TGGT1_239890 (SCP family extracellular subfamily protein) in Toxoplasma gondii

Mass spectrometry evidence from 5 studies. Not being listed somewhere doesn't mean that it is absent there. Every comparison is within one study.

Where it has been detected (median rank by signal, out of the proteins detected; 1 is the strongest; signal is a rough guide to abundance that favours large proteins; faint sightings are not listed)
• cultured cells [no. 760 of 2600 (1 study)]
• tachyzoites [no. 1300 of 4400 (3 studies, 950 to 1400)]

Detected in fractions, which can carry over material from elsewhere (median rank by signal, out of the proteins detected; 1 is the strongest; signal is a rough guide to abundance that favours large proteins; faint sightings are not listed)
• tachyzoites, ectosomes [no. 12 of 230 (1 study)]
• tachyzoites, exosomes [no. 30 of 320 (1 study)]
• tachyzoites, secreted proteins [no. 150 of 610 (1 study)]

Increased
• Toxoplasma gondii GT1 tachyzoites purified from infected human foreskin fibroblast cultures | iron depletion (deferoxamine) vs control | 2.4-fold (n=3)